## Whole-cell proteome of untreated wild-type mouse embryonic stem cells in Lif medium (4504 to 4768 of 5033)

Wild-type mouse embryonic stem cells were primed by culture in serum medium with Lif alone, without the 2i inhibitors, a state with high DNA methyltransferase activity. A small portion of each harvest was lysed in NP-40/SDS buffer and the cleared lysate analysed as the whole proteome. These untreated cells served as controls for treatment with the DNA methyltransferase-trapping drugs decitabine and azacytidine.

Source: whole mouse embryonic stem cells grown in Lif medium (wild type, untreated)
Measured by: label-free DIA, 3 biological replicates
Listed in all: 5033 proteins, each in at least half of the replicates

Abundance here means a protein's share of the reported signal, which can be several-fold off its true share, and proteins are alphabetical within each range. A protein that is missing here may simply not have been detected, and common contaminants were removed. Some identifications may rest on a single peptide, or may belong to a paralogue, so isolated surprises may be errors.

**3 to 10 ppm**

| Symbol | Name |
| --- | --- |
| A630089N07Rik | RIKEN cDNA A630089N07 gene |
| Actr3b | Actin-related protein 3B |
| Adam17 | Disintegrin and metalloproteinase domain-containing protein 17 |
| Agap1 | Arf-GAP with GTPase, ANK repeat and PH domain-containing protein 1 |
| Aggf1 | Angiogenic factor with G patch and FHA domains 1 |
| Alox15 | Polyunsaturated fatty acid lipoxygenase ALOX15 |
| Ambra1 | Activating molecule in BECN1-regulated autophagy protein 1 |
| Anapc13 | Anaphase-promoting complex subunit 13 |
| Ap5s1 | AP-5 complex subunit sigma-1 |
| Apc | Adenomatous polyposis coli protein |
| Aph1a | Gamma-secretase subunit APH-1A |
| Armcx2 | Armadillo repeat-containing X-linked protein 2 |
| As3mt | Arsenite methyltransferase |
| Asap1 | Arf-GAP with SH3 domain, ANK repeat and PH domain-containing protein 1 |
| Asxl2 | Putative Polycomb group protein ASXL2 |
| Atg9a | Autophagy-related protein 9A |
| Atp6v0a2 | V-type proton ATPase 116 kDa subunit a 2 |
| Atxn1l | Ataxin-1-like |
| Atxn3 | Ataxin-3 |
| Atxn7l3 | Ataxin-7-like protein 3 |
| Bcap29 | B-cell receptor-associated protein 29 |
| Bcar3 | Breast cancer anti-estrogen resistance protein 3 homolog |
| Bclaf3 | BCLAF1 and THRAP3 family member 3 |
| Bloc1s4 | Biogenesis of lysosome-related organelles complex 1 subunit 4 |
| Bloc1s5 | Biogenesis of lysosome-related organelles complex 1 subunit 5 |
| Bltp2 | Bridge-like lipid transfer protein family member 2 |
| Borcs5 | BLOC-1-related complex subunit 5 |
| Brd1 | Bromodomain-containing protein 1 |
| Brd9 | Bromodomain-containing protein 9 |
| Brwd1 | Bromodomain and WD repeat-containing protein 1 |
| Bsdc1 | BSD domain-containing protein 1 |
| Btbd2 | BTB domain containing 2 |
| Bub1 | Mitotic checkpoint serine/threonine-protein kinase BUB1 |
| Camsap1 | Calmodulin-regulated spectrin-associated protein 1 |
| Casc3 | Protein CASC3 |
| Cbll1 | E3 ubiquitin-protein ligase Hakai |
| Ccdc50 | Coiled-coil domain-containing protein 50 |
| Ccdc59 | Thyroid transcription factor 1-associated protein 26 |
| Ccdc97 | Coiled-coil domain-containing protein 97 |
| Cdc42bpg | Serine/threonine-protein kinase MRCK gamma |
| Cdk13 | Cyclin-dependent kinase 13 |
| Cep57 | Centrosomal protein of 57 kDa |
| Cfap418 | Cilia- and flagella-associated protein 418 |
| Clcn3 | H(+)/Cl(-) exchange transporter 3 |
| Clk1 | Dual specificity protein kinase CLK1 |
| Clp1 | Polyribonucleotide 5'-hydroxyl-kinase Clp1 |
| Cmip | C-Maf-inducing protein |
| Cobl | Protein cordon-bleu |
| Cog2 | Conserved oligomeric Golgi complex subunit 2 |
| Crocc | Rootletin |
| Ctcf | Transcriptional repressor CTCF |
| Cul4a | Cullin-4A |
| Cyria | CYFIP-related Rac1 interactor A |
| Dcaf17 | DDB1- and CUL4-associated factor 17 |
| Dclre1c | Protein artemis |
| Dcun1d1 | DCN1-like protein 1 |
| Ddx28 | Probable ATP-dependent RNA helicase DDX28 |
| Ddx59 | Probable ATP-dependent RNA helicase DDX59 |
| Denr | Density-regulated protein |
| Dglucy | D-glutamate cyclase, mitochondrial |
| Dhrs7 | Dehydrogenase/reductase SDR family member 7 |
| Dnah8 | Dynein axonemal heavy chain 8 |
| Dnajc19 | Mitochondrial import inner membrane translocase subunit TIM14 |
| Dock7 | Dedicator of cytokinesis protein 7 |
| Dph7 | Diphthine methyltransferase |
| Dpp4 | Dipeptidyl peptidase 4 |
| Dpp7 | Dipeptidyl peptidase 2 |
| Dync2i2 | Cytoplasmic dynein 2 intermediate chain 2 |
| Echdc1 | Ethylmalonyl-CoA decarboxylase |
| Efhd2 | EF-hand domain-containing protein D2 |
| Ehhadh | Peroxisomal bifunctional enzyme |
| Eif2ak3 | Eukaryotic translation initiation factor 2-alpha kinase 3 |
| Elp4 | Elongator complex protein 4 |
| Exosc7 | Exosome complex exonuclease RRP42 |
| Fahd2a | Oxaloacetate tautomerase Fahd2a, mitochondrial |
| Fam107b | Protein FAM107B |
| Fam185a | Protein FAM185A |
| Fbxo42 | F-box only protein 42 |
| Fdx1 | Adrenodoxin, mitochondrial |
| Fis1 | Mitochondrial fission 1 protein |
| Fkbp6 | Inactive peptidyl-prolyl cis-trans isomerase FKBP6 |
| Fnbp1l | Formin-binding protein 1-like |
| Fnip1 | Folliculin-interacting protein 1 |
| Foxp4 | Forkhead box protein P4 |
| Fryl | FRY like transcription coactivator |
| Gbp1 | Guanylate-binding protein 1 |
| Git2 | ARF GTPase-activating protein GIT2 |
| Gja1 | Gap junction alpha-1 protein |
| Gk | Glycerol kinase |
| Golga7 | Golgin subfamily A member 7 |
| Grb10 | Growth factor receptor-bound protein 10 |
| Grik1 | Glutamate receptor |
| Gstm2 | Glutathione S-transferase Mu 2 |
| Gtpbp3 | 5-taurinomethyluridine-[tRNA] synthase subunit GTPB3, mitochondrial |
| Gtpbp8 | GTP-binding protein 8 |
| Gys1 | Glycogen [starch] synthase, muscle |
| Heatr5b | HEAT repeat-containing protein 5B |
| Hip1r | Huntingtin-interacting protein 1-related protein |
| Hpcal1 | Hippocalcin-like protein 1 |
| Hrob | Homologous recombination OB-fold protein |
| Hspg2 | Basement membrane-specific heparan sulfate proteoglycan core protein |
| Ifi35 | Interferon-induced 35 kDa protein homolog |
| Ifrd1 | Interferon-related developmental regulator 1 |
| Ift52 | Intraflagellar transport protein 52 homolog |
| Inpp5b | Type II inositol 1,4,5-trisphosphate 5-phosphatase |
| Isg20l2 | Interferon-stimulated 20 kDa exonuclease-like 2 |
| Ivd | Isovaleryl-CoA dehydrogenase, mitochondrial |
| Kif14 | Kinesin-like protein KIF14 |
| Kif3a | Kinesin-like protein KIF3A |
| Klc3 | Kinesin light chain 3 |
| Knl1 | Outer kinetochore KNL1 complex subunit KNL1 |
| Krtcap2 | Dolichyl-diphosphooligosaccharide--protein glycosyltransferase subunit KCP2 |
| Lama5 | Laminin subunit alpha-5 |
| Lars2 | Probable leucine--tRNA ligase, mitochondrial |
| Ldb1 | LIM domain-binding protein 1 |
| Leng1 | Leukocyte receptor cluster member 1 homolog |
| Lgals1 | Galectin-1 |
| Lgalsl | Galectin-related protein |
| Lmtk2 | Serine/threonine-protein kinase LMTK2 |
| Lpp | Lipoma-preferred partner homolog |
| Lrr1 | Leucine-rich repeat protein 1 |
| Lto1 | Protein LTO1 homolog |
| Lypla2 | Acyl-protein thioesterase 2 |
| Maf1 | Repressor of RNA polymerase III transcription MAF1 homolog |
| Man1b1 | Endoplasmic reticulum mannosyl-oligosaccharide 1,2-alpha-mannosidase |
| Map2k2 | Dual specificity mitogen-activated protein kinase kinase 2 |
| Map7d1 | MAP7 domain-containing protein 1 |
| Mcrip2 | MAPK regulated corepressor interacting protein 2 |
| Mcrs1 | Microspherule protein 1 |
| Med12 | Mediator of RNA polymerase II transcription subunit 12 |
| Mettl6 | tRNA N(3)-cytidine methyltransferase METTL6 |
| Mettl8 | tRNA N(3)-cytidine methyltransferase METTL8, mitochondrial |
| Mgat2 | Alpha-1,6-mannosyl-glycoprotein 2-beta-N-acetylglucosaminyltransferase |
| Mier1 | Mesoderm induction early response protein 1 |
| Mios | GATOR2 complex protein MIOS |
| Mrgbp | MRG/MORF4L-binding protein |
| Mrps6 | Small ribosomal subunit protein bS6m |
| Msantd5 | Myb/SANT DNA binding domain containing 5 |
| Msi2 | RNA-binding protein Musashi homolog 2 |
| Mtarc2 | Mitochondrial amidoxime reducing component 2 |
| Myo6 | Unconventional myosin-VI |
| Naa38 | N-alpha-acetyltransferase 38, NatC auxiliary subunit |
| Naga | Alpha-N-acetylgalactosaminidase |
| Nav1 | Neuron navigator 1 |
| Ncoa1 | Nuclear receptor coactivator 1 |
| Ndufaf4 | NADH dehydrogenase [ubiquinone] 1 alpha subcomplex assembly factor 4 |
| Ndufv3 | NADH:ubiquinone oxidoreductase core subunit V3 |
| Nedd1 | Protein NEDD1 |
| Nek1 | Serine/threonine-protein kinase Nek1 |
| Neurl4 | Neuralized-like protein 4 |
| Nktr | NK-tumor recognition protein |
| Nlrp4f | NACHT, LRR and PYD domains-containing protein 4F |
| Nova2 | RNA-binding protein Nova-2 |
| Nsrp1 | Nuclear speckle splicing regulatory protein 1 |
| Nt5c3a | Cytosolic 5'-nucleotidase 3A |
| Ntpcr | Cancer-related nucleoside-triphosphatase homolog |
| Nudt1 | Oxidized purine nucleoside triphosphate hydrolase |
| Nudt2 | Bis(5'-nucleosyl)-tetraphosphatase [asymmetrical] |
| Obsl1 | Obscurin-like protein 1 |
| Ocrl | Inositol polyphosphate 5-phosphatase OCRL |
| Opa3 | Optic atrophy 3 protein homolog |
| Osbpl10 | Oxysterol-binding protein-related protein 10 |
| Pafah2 | Platelet-activating factor acetylhydrolase 2, cytoplasmic |
| Pank3 | Pantothenate kinase 3 |
| Parvb | Beta-parvin |
| Patl1 | Protein PAT1 homolog 1 |
| Pcyt1b | Choline-phosphate cytidylyltransferase B |
| Pex3 | Peroxisomal biogenesis factor 3 |
| Pik3c2a | Phosphatidylinositol 4-phosphate 3-kinase C2 domain-containing subunit alpha |
| Plekho2 | Pleckstrin homology domain-containing family O member 2 |
| Pmm2 | Phosphomannomutase 2 |
| Pnpla8 | Calcium-independent phospholipase A2-gamma |
| Polr1f | DNA-directed RNA polymerase I subunit RPA43 |
| Ppox | Protoporphyrinogen oxidase |
| Ppp2cb | Serine/threonine-protein phosphatase 2A catalytic subunit beta isoform |
| Pramel30 | PRAME like 30 |
| Prpf18 | Pre-mRNA-splicing factor 18 |
| Ptgfrn | Prostaglandin F2 receptor negative regulator |
| Ptpn21 | Tyrosine-protein phosphatase non-receptor type 21 |
| Q91WD4 | UPF0415 protein C7orf25 homolog |
| Qpctl | Glutaminyl-peptide cyclotransferase-like protein |
| Rab8a | Ras-related protein Rab-8A |
| Rapgef1 | CRK SH3-binding GNRP |
| Riox1 | Ribosomal oxygenase 1 |
| Rnf187 | E3 ubiquitin-protein ligase RNF187 |
| Rpap2 | Putative RNA polymerase II subunit B1 CTD phosphatase Rpap2 |
| Rpia | Ribose-5-phosphate isomerase |
| Rxrb | Retinoic acid receptor RXR-beta |
| Scnm1 | Sodium channel modifier 1 |
| Sdhaf4 | Succinate dehydrogenase assembly factor 4, mitochondrial |
| Sema4b | Semaphorin-4B |
| Serpinb6c | Serine (or cysteine) peptidase inhibitor, clade B, member 6c |
| Sgo1 | Shugoshin 1 |
| Sh3pxd2b | SH3 and PX domain-containing protein 2B |
| Shprh | E3 ubiquitin-protein ligase SHPRH |
| Sipa1l3 | Signal-induced proliferation-associated 1-like protein 3 |
| Slc25a15 | Mitochondrial ornithine transporter 1 |
| Slc25a17 | Peroxisomal membrane protein PMP34 |
| Slc38a1 | Sodium-coupled neutral amino acid symporter 1 |
| Slc46a1 | Proton-coupled folate transporter |
| Smad5 | Mothers against decapentaplegic homolog 5 |
| Smarcc2 | SWI/SNF complex subunit SMARCC2 |
| Smcr8 | Guanine nucleotide exchange protein SMCR8 |
| Smim12 | Small integral membrane protein 12 |
| Smtn | Smoothelin |
| Smyd2 | N-lysine methyltransferase SMYD2 |
| Snapc4 | snRNA-activating protein complex subunit 4 |
| Soat1 | Sterol O-acyltransferase 1 |
| Socs7 | Suppressor of cytokine signaling 7 |
| Spdl1 | Protein Spindly |
| Specc1l | Cytospin-A |
| Sphk2 | Sphingosine kinase 2 |
| Stk11 | Serine/threonine-protein kinase STK11 |
| Stx12 | Syntaxin-12 |
| Stx6 | Syntaxin-6 |
| Supt7l | STAGA complex 65 subunit gamma |
| Taf1 | Transcription initiation factor TFIID subunit 1 |
| Tatdn1 | Deoxyribonuclease TATDN1 |
| Tbcel | Tubulin-specific chaperone cofactor E-like protein |
| Tdrp | Testis development-related protein |
| Tent2 | Poly(A) RNA polymerase GLD2 |
| Tex264 | Testis-expressed protein 264 homolog |
| Thy1 | Thy-1 membrane glycoprotein |
| Timm10b | Mitochondrial import inner membrane translocase subunit Tim10 B |
| Tlcd1 | TLC domain-containing protein 1 |
| Tlk2 | Serine/threonine-protein kinase tousled-like 2 |
| Tm7sf3 | Transmembrane 7 superfamily member 3 |
| Tmem161a | Transmembrane protein 161A |
| Tmem192 | Transmembrane protein 192 |
| Tnip1 | TNFAIP3-interacting protein 1 |
| Tnrc6a | Trinucleotide repeat-containing gene 6A protein |
| Tprkb | EKC/KEOPS complex subunit Tprkb |
| Trank1 | TPR and ankyrin repeat-containing protein 1 |
| Trappc4 | Trafficking protein particle complex subunit 4 |
| Trim13 | E3 ubiquitin-protein ligase TRIM13 |
| Trip4 | Activating signal cointegrator 1 |
| Trmt10a | tRNA methyltransferase 10 homolog A |
| Tro | Melanoma-associated antigen D1 |
| Tti2 | TELO2-interacting protein 2 |
| Txndc9 | Thioredoxin domain-containing protein 9 |
| Ubxn4 | UBX domain-containing protein 4 |
| Uimc1 | BRCA1-A complex subunit RAP80 |
| Usp54 | Ubiquitin carboxyl-terminal hydrolase 54 |
| Vars2 | Valine--tRNA ligase, mitochondrial |
| Vps18 | Vacuolar protein sorting-associated protein 18 homolog |
| Vps41 | Vacuolar protein sorting-associated protein 41 homolog |
| Vrk2 | Serine/threonine-protein kinase VRK2 |
| Wac | WW domain-containing adapter protein with coiled-coil |
| Wdtc1 | WD and tetratricopeptide repeats protein 1 |
| Ybx2 | Y box protein 2 |
| Yy1 | Transcriptional repressor protein YY1 |
| Zc3h3 | Zinc finger CCCH domain-containing protein 3 |
| Zcchc7 | Zinc finger CCHC domain-containing protein 7 |
| Zdhhc13 | Palmitoyltransferase ZDHHC13 |
| Zfp958 | Zinc finger protein 958 |
| Zfp984 | Zinc finger protein 984 |
| Zfp998 | Zinc finger protein 998 |
| Zfyve16 | Zinc finger FYVE domain-containing protein 16 |
| Zmat2 | Zinc finger matrin-type protein 2 |
| Zmat3 | Zinc finger matrin-type protein 3 |
| Znf185 | Zinc finger protein 185 |
| Znf318 | Zinc finger protein 318 |
| Znf592 | Zinc finger protein 592 |
| Znf771 | Zinc finger protein 771 |
| Zyg11b | Protein zyg-11 homolog B |